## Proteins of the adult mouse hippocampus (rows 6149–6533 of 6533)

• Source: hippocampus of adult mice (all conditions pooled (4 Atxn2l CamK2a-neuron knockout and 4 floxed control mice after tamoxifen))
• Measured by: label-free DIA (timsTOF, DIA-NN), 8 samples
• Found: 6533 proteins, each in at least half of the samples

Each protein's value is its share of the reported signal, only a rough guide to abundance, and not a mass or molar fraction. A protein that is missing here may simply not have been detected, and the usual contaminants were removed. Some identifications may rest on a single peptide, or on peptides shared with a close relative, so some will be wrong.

PCF11: 2.9 ppm; CHRM2: 2.9 ppm, detected in 4 of 8; SIDT2: 2.9 ppm; BMP2K: 2.9 ppm, detected in 7 of 8; ADA: 2.9 ppm, detected in 5 of 8; UBE2W: 2.9 ppm, detected in 4 of 8; MEX3C: 2.9 ppm, detected in 5 of 8; MCM2: 2.9 ppm, detected in 4 of 8; RAP1B: 2.9 ppm, detected in 7 of 8; SHPRH: 2.9 ppm, detected in 7 of 8; ANAPC16: 2.9 ppm, detected in 5 of 8; TMEM94: 2.9 ppm, detected in 4 of 8; LIX1: 2.9 ppm, detected in 7 of 8; RFC1: 2.9 ppm, detected in 7 of 8; CROT: 2.9 ppm; USP6NL: 2.9 ppm; KNDC1: 2.9 ppm, detected in 5 of 8; RNF121: 2.9 ppm, detected in 4 of 8; JMJD1C: 2.8 ppm; ISG20L2: 2.8 ppm, detected in 5 of 8; COCH: 2.8 ppm, detected in 6 of 8; PKD2: 2.8 ppm, detected in 4 of 8; SKAP2: 2.8 ppm, detected in 4 of 8; NHLRC1: 2.8 ppm, detected in 6 of 8; NFATC1: 2.8 ppm; ZNF185: 2.8 ppm, detected in 6 of 8; RSBN1: 2.8 ppm, detected in 6 of 8.
PLEKHO2: 2.8 ppm, detected in 4 of 8; FRMPD1: 2.8 ppm, detected in 7 of 8; KLHL5: 2.8 ppm, detected in 5 of 8; FBLIM1: 2.8 ppm, detected in 6 of 8; ZNF668: 2.8 ppm, detected in 5 of 8; FSTL1: 2.8 ppm, detected in 6 of 8; CRIPT: 2.8 ppm; SPATA2L: 2.8 ppm, detected in 5 of 8; DDX54: 2.8 ppm; LIN37: 2.8 ppm, detected in 5 of 8; ZNF536: 2.8 ppm, detected in 7 of 8; CKMT2: 2.8 ppm, detected in 4 of 8; CHST1: 2.8 ppm; PHF21A: 2.7 ppm, detected in 7 of 8; ARHGEF25: 2.7 ppm; IRS1: 2.7 ppm; ZNF579: 2.7 ppm, detected in 5 of 8; PTPN2: 2.7 ppm, detected in 6 of 8; SMG5: 2.7 ppm; SLC31A1: 2.7 ppm, detected in 5 of 8; SLC5A7: 2.7 ppm, detected in 7 of 8; TOX4: 2.7 ppm, detected in 4 of 8; UBE2A: 2.7 ppm, detected in 5 of 8; ZBTB8OS: 2.7 ppm, detected in 7 of 8; NFKB2: 2.7 ppm, detected in 6 of 8; SRBD1: 2.7 ppm; PHKG1: 2.7 ppm, detected in 4 of 8.
SYT9: 2.7 ppm, detected in 5 of 8; DNTTIP2: 2.7 ppm, detected in 7 of 8; ZNF48: 2.7 ppm, detected in 4 of 8; ITIH1: 2.7 ppm, detected in 6 of 8; PDLIM3: 2.7 ppm, detected in 7 of 8; TBRG4: 2.7 ppm, detected in 5 of 8; INTS5: 2.7 ppm, detected in 5 of 8; FIZ1: 2.7 ppm, detected in 6 of 8; POMP: 2.7 ppm, detected in 5 of 8; UBE2E1: 2.7 ppm, detected in 4 of 8; PUM3: 2.6 ppm; DNAAF9: 2.6 ppm, detected in 4 of 8; CABP1: 2.6 ppm, detected in 5 of 8; CDH22: 2.6 ppm, detected in 5 of 8; ATXN7L3: 2.6 ppm; MTMR14: 2.6 ppm; SH3BP4: 2.6 ppm, detected in 6 of 8; MCRS1: 2.6 ppm, detected in 7 of 8; ARHGEF40: 2.6 ppm; WAPL: 2.6 ppm, detected in 4 of 8; AP3S2: 2.6 ppm, detected in 6 of 8; PRKN: 2.6 ppm; SSNA1: 2.6 ppm; RBMS3: 2.6 ppm, detected in 5 of 8; SCRIB: 2.6 ppm, detected in 7 of 8; GOLIM4: 2.6 ppm, detected in 5 of 8; NSD3: 2.6 ppm, detected in 4 of 8.
PRR14: 2.6 ppm; SYNE2: 2.6 ppm, detected in 6 of 8; FEM1B: 2.6 ppm, detected in 6 of 8; DHX16: 2.6 ppm, detected in 5 of 8; DUSP7: 2.5 ppm, detected in 6 of 8; ZYX: 2.5 ppm, detected in 6 of 8; CA7: 2.5 ppm, detected in 5 of 8; NELFA: 2.5 ppm; PIGN: 2.5 ppm; CASP2: 2.5 ppm, detected in 6 of 8; RBM11: 2.5 ppm; LZTS2: 2.5 ppm, detected in 7 of 8; IRF6: 2.5 ppm, detected in 5 of 8; FUCA1: 2.5 ppm; DUSP12: 2.5 ppm, detected in 6 of 8; B4GALT4: 2.5 ppm, detected in 6 of 8; ZBTB11: 2.5 ppm, detected in 4 of 8; GMFG: 2.5 ppm, detected in 5 of 8; KLHDC8B: 2.5 ppm, detected in 6 of 8; DDX59: 2.5 ppm; MED12: 2.5 ppm, detected in 7 of 8; STARD13: 2.5 ppm, detected in 7 of 8; DCAF13: 2.5 ppm, detected in 7 of 8; FZD2: 2.4 ppm, detected in 5 of 8; B9D1: 2.4 ppm; UCP2: 2.4 ppm, detected in 5 of 8; HLTF: 2.4 ppm.
EHMT1: 2.4 ppm, detected in 4 of 8; CHML: 2.4 ppm, detected in 7 of 8; PPP1R3E: 2.4 ppm, detected in 7 of 8; RAB43: 2.4 ppm; RGS19: 2.4 ppm, detected in 6 of 8; HDAC9: 2.4 ppm, detected in 5 of 8; PHF1: 2.4 ppm, detected in 5 of 8; SARS2: 2.4 ppm, detected in 5 of 8; PDZRN3: 2.4 ppm, detected in 7 of 8; TRAF6: 2.4 ppm, detected in 7 of 8; NSD2: 2.4 ppm; ACAD10: 2.4 ppm, detected in 6 of 8; CHUK: 2.4 ppm, detected in 7 of 8; MED23: 2.4 ppm; BEND6: 2.4 ppm, detected in 4 of 8; CTSF: 2.4 ppm, detected in 5 of 8; ZC3H11A: 2.4 ppm, detected in 7 of 8; EXD2: 2.4 ppm; ZFAND5: 2.4 ppm, detected in 6 of 8; VIRMA: 2.4 ppm; IGHMBP2: 2.4 ppm; GLRB: 2.4 ppm, detected in 5 of 8; NUDT8: 2.4 ppm, detected in 6 of 8; UXT: 2.4 ppm, detected in 7 of 8; ZFP37: 2.4 ppm, detected in 6 of 8; CHRM4: 2.4 ppm, detected in 6 of 8; SPHK2: 2.3 ppm, detected in 5 of 8.
DUSP15: 2.3 ppm, detected in 5 of 8; BRPF1: 2.3 ppm; AGPAT1: 2.3 ppm; GNPTAB: 2.3 ppm; TAF6L: 2.3 ppm, detected in 6 of 8; MPHOSPH8: 2.3 ppm, detected in 4 of 8; PDZD2: 2.3 ppm, detected in 6 of 8; ZNF768: 2.3 ppm, detected in 4 of 8; SEZ6: 2.3 ppm, detected in 5 of 8; BTRC: 2.3 ppm; STX2: 2.3 ppm, detected in 4 of 8; ZFR2: 2.3 ppm, detected in 5 of 8; NFRKB: 2.3 ppm, detected in 5 of 8; ACVR2A: 2.3 ppm, detected in 7 of 8; NHLRC3: 2.3 ppm, detected in 7 of 8; KCTD5: 2.3 ppm, detected in 5 of 8; GLE1: 2.3 ppm, detected in 4 of 8; DYSF: 2.2 ppm, detected in 5 of 8; ETFRF1: 2.2 ppm, detected in 5 of 8; ZDHHC3: 2.2 ppm, detected in 6 of 8; SGSM3: 2.2 ppm; RRP12: 2.2 ppm, detected in 6 of 8; SOX9: 2.2 ppm, detected in 7 of 8; PEX13: 2.2 ppm, detected in 7 of 8; BBS5: 2.2 ppm, detected in 7 of 8; DHX40: 2.2 ppm; Ccdc184 (Coiled-coil domain containing 184) from Nannospalax galili: 2.2 ppm, detected in 5 of 8.
SGCD: 2.2 ppm, detected in 4 of 8; DNAJC17: 2.2 ppm; BICRA: 2.2 ppm, detected in 6 of 8; PDE9A: 2.2 ppm, detected in 6 of 8; BTBD1: 2.2 ppm, detected in 4 of 8; RCOR2: 2.2 ppm, detected in 7 of 8; VILL: 2.2 ppm; XRCC4: 2.2 ppm, detected in 4 of 8; SMUG1: 2.1 ppm, detected in 7 of 8; LRRC1: 2.1 ppm; TRIP6: 2.1 ppm, detected in 6 of 8; CTDSPL: 2.1 ppm, detected in 6 of 8; TSEN34: 2.1 ppm, detected in 4 of 8; ANKRD13C: 2.1 ppm, detected in 7 of 8; WARS2: 2.1 ppm, detected in 4 of 8; ZNF687: 2.1 ppm, detected in 6 of 8; UNC5B: 2.1 ppm, detected in 4 of 8; RBPMS: 2.1 ppm, detected in 5 of 8; TOX: 2.1 ppm, detected in 4 of 8; XRCC6: 2.1 ppm, detected in 4 of 8; TSNAX: 2.1 ppm; APPBP2: 2.1 ppm, detected in 6 of 8; NDUFAF5: 2 ppm, detected in 5 of 8; ESRRG: 2 ppm, detected in 6 of 8; MGAT5: 2 ppm; NSMAF: 2 ppm, detected in 7 of 8; HAT1: 2 ppm, detected in 5 of 8.
UEVLD: 2 ppm, detected in 4 of 8; RERG: 2 ppm, detected in 5 of 8; KDM5A: 2 ppm; IGF2R: 2 ppm, detected in 6 of 8; TNFAIP3: 2 ppm; SMC5: 2 ppm, detected in 5 of 8; TPRN: 2 ppm, detected in 4 of 8; ABCA3: 2 ppm, detected in 4 of 8; ZC3H12C: 2 ppm; KLC3: 2 ppm, detected in 5 of 8; HMCES: 2 ppm, detected in 5 of 8; JADE2: 2 ppm, detected in 6 of 8; C4A: 2 ppm, detected in 6 of 8; KLHL2: 2 ppm, detected in 6 of 8; PRKCH: 1.9 ppm, detected in 5 of 8; ATE1: 1.9 ppm, detected in 4 of 8; KIF17: 1.9 ppm; RNPC3: 1.9 ppm; SH2B2: 1.9 ppm, detected in 4 of 8; OARD1: 1.9 ppm, detected in 7 of 8; MAGED1: 1.9 ppm, detected in 4 of 8; UNC79: 1.9 ppm, detected in 6 of 8; DDX18: 1.9 ppm; DDX52: 1.9 ppm, detected in 7 of 8; GCHFR: 1.9 ppm, detected in 4 of 8; CABIN1: 1.9 ppm, detected in 7 of 8; KDM5C: 1.9 ppm, detected in 4 of 8.
PTPRC: 1.9 ppm, detected in 7 of 8; CREG2: 1.9 ppm, detected in 5 of 8; RBFOX1: 1.9 ppm, detected in 4 of 8; PLCXD2: 1.9 ppm, detected in 5 of 8; PRKDC: 1.9 ppm; DR1: 1.9 ppm; PIAS2: 1.9 ppm, detected in 7 of 8; PEX6: 1.9 ppm, detected in 7 of 8; PLEKHH3: 1.9 ppm; KCNJ2: 1.9 ppm, detected in 5 of 8; SOGA1: 1.8 ppm, detected in 5 of 8; KANK1: 1.8 ppm, detected in 6 of 8; COQ10A: 1.8 ppm, detected in 5 of 8; SH3PXD2B: 1.8 ppm, detected in 5 of 8; ARHGEF28: 1.8 ppm, detected in 4 of 8; C2orf49: 1.8 ppm, detected in 4 of 8; ZNF865: 1.8 ppm, detected in 4 of 8; EZH1: 1.8 ppm, detected in 6 of 8; INTS10: 1.8 ppm, detected in 7 of 8; SMPDL3B: 1.8 ppm, detected in 4 of 8; RIOX1: 1.8 ppm, detected in 5 of 8; PTK7: 1.8 ppm, detected in 6 of 8; TMEM106B (Transmembrane protein 106B) from Sarcophilus harrisii: 1.8 ppm, detected in 5 of 8; KANSL3: 1.8 ppm, detected in 4 of 8; DIPK1A: 1.8 ppm, detected in 5 of 8; DNPEP: 1.7 ppm, detected in 4 of 8; ABTB2: 1.7 ppm.
CCN3: 1.7 ppm, detected in 7 of 8; KMT2A: 1.7 ppm, detected in 5 of 8; NME7: 1.7 ppm, detected in 4 of 8; HS6ST3: 1.7 ppm, detected in 6 of 8; PRR7: 1.7 ppm, detected in 6 of 8; RPGRIP1L: 1.7 ppm, detected in 5 of 8; MYO16: 1.7 ppm, detected in 4 of 8; LINGO3: 1.7 ppm, detected in 4 of 8; CMSS1: 1.7 ppm, detected in 4 of 8; PTPN13: 1.7 ppm, detected in 7 of 8; PPP6R1: 1.7 ppm; SMTN: 1.7 ppm, detected in 4 of 8; GFPT2: 1.7 ppm, detected in 5 of 8; PLEKHM3: 1.7 ppm, detected in 5 of 8; YEATS2: 1.7 ppm; GRB14: 1.7 ppm, detected in 4 of 8; SAMD4A: 1.7 ppm, detected in 5 of 8; B4GALT3: 1.7 ppm, detected in 5 of 8; SAMD8: 1.7 ppm, detected in 6 of 8; DIABLO: 1.7 ppm, detected in 6 of 8; BNIP3L: 1.7 ppm; FAM13A: 1.7 ppm, detected in 4 of 8; NBEAL1: 1.6 ppm, detected in 5 of 8; CBFA2T2: 1.6 ppm, detected in 4 of 8; TAF2: 1.6 ppm; HINT2: 1.6 ppm, detected in 5 of 8; TTC14: 1.6 ppm, detected in 5 of 8.
CRYBG3: 1.6 ppm, detected in 4 of 8; SYDE1: 1.6 ppm, detected in 6 of 8; CDYL2: 1.6 ppm, detected in 4 of 8; PHYHD1: 1.6 ppm, detected in 4 of 8; NXN: 1.6 ppm, detected in 6 of 8; DICER1: 1.6 ppm, detected in 5 of 8; FNBP4: 1.6 ppm, detected in 4 of 8; RPP30: 1.5 ppm, detected in 6 of 8; MAP3K20: 1.5 ppm, detected in 4 of 8; BBS4: 1.5 ppm, detected in 4 of 8; RIF1: 1.5 ppm, detected in 5 of 8; MTRF1L: 1.5 ppm, detected in 6 of 8; WSCD1: 1.5 ppm, detected in 4 of 8; GTPBP10: 1.5 ppm, detected in 6 of 8; PPM1M: 1.5 ppm, detected in 4 of 8; NDST1: 1.5 ppm, detected in 5 of 8; At5g03795 (Probable glycosyltransferase At5g03795) from Arabidopsis thaliana: 1.5 ppm; PWP1: 1.5 ppm, detected in 5 of 8; KDM3A: 1.5 ppm, detected in 6 of 8; RCBTB2: 1.4 ppm, detected in 6 of 8; Znf280d (Zinc finger protein 280D isoform X6) from Castor canadensis: 1.4 ppm, detected in 6 of 8; MBOAT7: 1.4 ppm, detected in 4 of 8; SHB: 1.4 ppm, detected in 4 of 8; TAF7: 1.4 ppm, detected in 5 of 8; SETD1B: 1.4 ppm, detected in 4 of 8; TRPC1: 1.4 ppm, detected in 4 of 8; LRRK2: 1.4 ppm, detected in 6 of 8.
SLC38A2: 1.4 ppm, detected in 6 of 8; LRRC58: 1.4 ppm, detected in 4 of 8; MAPK4: 1.4 ppm, detected in 4 of 8; GSE1: 1.4 ppm, detected in 5 of 8; SIL1: 1.3 ppm, detected in 7 of 8; SAP30BP: 1.3 ppm, detected in 4 of 8; KLHL20: 1.3 ppm, detected in 5 of 8; ZDHHC21: 1.3 ppm, detected in 5 of 8; KCND1: 1.3 ppm, detected in 5 of 8; CASP7: 1.3 ppm, detected in 5 of 8; IFT80: 1.3 ppm, detected in 4 of 8; MEST: 1.3 ppm, detected in 5 of 8; TMTC1: 1.3 ppm, detected in 5 of 8; CRY2: 1.3 ppm, detected in 4 of 8; RHOBTB3: 1.3 ppm, detected in 5 of 8; ZNF260: 1.3 ppm, detected in 4 of 8; STAT2: 1.3 ppm, detected in 4 of 8; TSEN15: 1.2 ppm, detected in 5 of 8; MCM3AP: 1.2 ppm, detected in 4 of 8; FMO5: 1.2 ppm; E2F4: 1.2 ppm, detected in 4 of 8; PLA2G12A: 1.2 ppm; CEP120: 1.2 ppm, detected in 5 of 8; SLC36A4: 1.2 ppm, detected in 7 of 8; EDRF1: 1.2 ppm, detected in 7 of 8; POC5: 1.2 ppm, detected in 4 of 8; WDR43: 1.2 ppm, detected in 5 of 8.
GREM2: 1.2 ppm, detected in 4 of 8; GPAT3: 1.2 ppm, detected in 5 of 8; SLC35E1: 1.2 ppm, detected in 7 of 8; EIF4EBP1: 1.2 ppm, detected in 4 of 8; SRA1: 1.1 ppm, detected in 4 of 8; GXYLT1: 1.1 ppm, detected in 6 of 8; PDCD11: 1.1 ppm, detected in 5 of 8; FGD5: 1.1 ppm, detected in 4 of 8; CUEDC1: 1.1 ppm, detected in 4 of 8; ECHDC3: 1.1 ppm, detected in 5 of 8; ZDHHC13: 1.1 ppm, detected in 4 of 8; RNF213: 1.1 ppm, detected in 4 of 8; MED14: 1.1 ppm, detected in 4 of 8; MDN1: 1.1 ppm, detected in 7 of 8; C1D: 1 ppm, detected in 4 of 8; XYLB: 1 ppm, detected in 4 of 8; RETREG2: 1 ppm, detected in 4 of 8; ARHGAP42: 1 ppm, detected in 4 of 8; DUT: 1 ppm, detected in 5 of 8; ERCC3: 1 ppm, detected in 4 of 8; EPM2A: 1 ppm, detected in 4 of 8; CBX8: 0.99 ppm, detected in 4 of 8; PDLIM2: 0.99 ppm, detected in 5 of 8; UFSP1: 0.97 ppm; SRCAP: 0.96 ppm, detected in 6 of 8; SCO2: 0.96 ppm, detected in 6 of 8; PRELID3B: 0.95 ppm, detected in 4 of 8.
PFKFB4: 0.94 ppm, detected in 6 of 8; BAIAP2L1: 0.93 ppm, detected in 4 of 8; SLC12A7: 0.91 ppm, detected in 4 of 8; AREL1: 0.91 ppm, detected in 5 of 8; FRMD6: 0.89 ppm, detected in 7 of 8; FBXO21: 0.89 ppm, detected in 4 of 8; CAPSL: 0.88 ppm, detected in 4 of 8; GIPC3: 0.88 ppm, detected in 4 of 8; ABCC5: 0.88 ppm, detected in 4 of 8; RUBCN: 0.85 ppm, detected in 4 of 8; ITGB4: 0.83 ppm, detected in 4 of 8; PDE7B: 0.83 ppm, detected in 5 of 8; LBH: 0.82 ppm, detected in 4 of 8; EMC9: 0.82 ppm, detected in 5 of 8; KCTD9: 0.82 ppm, detected in 4 of 8; ALK: 0.81 ppm, detected in 4 of 8; FMO2: 0.81 ppm, detected in 4 of 8; SLC7A6OS: 0.81 ppm, detected in 4 of 8; DGCR2: 0.8 ppm, detected in 4 of 8; NCAPD3: 0.78 ppm, detected in 4 of 8; PDGFRB: 0.76 ppm, detected in 4 of 8; RFX1: 0.75 ppm, detected in 4 of 8; MTF2: 0.74 ppm, detected in 5 of 8; RAC2: 0.73 ppm, detected in 4 of 8; DHRS3: 0.73 ppm, detected in 4 of 8; MRC2: 0.72 ppm, detected in 4 of 8; SCRG1: 0.69 ppm, detected in 6 of 8.
PHLDB2: 0.67 ppm, detected in 4 of 8; CACTIN: 0.6 ppm, detected in 4 of 8; MED13: 0.6 ppm, detected in 4 of 8; FAM193A (Protein FAM193A isoform X8) from Tursiops truncatus: 0.58 ppm, detected in 4 of 8; ACTA1: 0.51 ppm, detected in 4 of 8; EXOSC7: 0.42 ppm, detected in 4 of 8; ATAD2B: 0.27 ppm, detected in 4 of 8.